Title: wuho – tRNA (guanine-N(7)-)-methyltransferase non-catalytic subunit wuho in Drosophila melanogaster

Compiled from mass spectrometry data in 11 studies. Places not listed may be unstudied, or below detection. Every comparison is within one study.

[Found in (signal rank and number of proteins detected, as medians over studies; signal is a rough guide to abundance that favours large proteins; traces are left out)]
head; rank 850 of 5300 (3 studies, 820 to 1100)
preblastoderm embryo extract; rank 770 of 2500 (1 study)
S2R+ cells; rank 1300 of 4200 (1 study)
midgut; rank 1100 of 2400 (1 study)
S2 cells (Drosophila melanogaster with Cricket paralysis virus); rank 940 of 1400 (1 study)
whole body; rank 1800 of 4900 (2 studies, 1600 to 2100)
prepupa; rank 2500 of 6900 (1 study)
larva; rank 2500 of 5100 (2 studies, 2400 to 2700)
testis; rank 2700 of 5700 (1 study)